## Glycine max LOC100807408 (AAA domain-containing protein) [I1K7F0]

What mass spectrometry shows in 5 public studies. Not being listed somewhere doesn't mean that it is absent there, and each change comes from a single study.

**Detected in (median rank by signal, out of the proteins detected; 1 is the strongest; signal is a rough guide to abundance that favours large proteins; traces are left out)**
  leaf — #560 of 1800 (4 studies, 95 to 1000)
  leaf (Glycine max with Tetranychus urticae) — #510 of 840 (1 study)
  root — #2200 of 5500 (1 study)